# Neurospora crassa Eukaryotic translation initiation factor 3 subunit E (int-6) [Q7S519]

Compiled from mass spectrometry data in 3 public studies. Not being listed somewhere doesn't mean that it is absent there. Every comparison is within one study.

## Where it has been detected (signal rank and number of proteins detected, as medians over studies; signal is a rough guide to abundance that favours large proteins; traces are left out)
- cultured cells; no. 250 of 3200 (2 studies, 180 to 320)
- conidia; no. 350 of 3600 (1 study)
- mycelium; no. 350 of 3600 (1 study)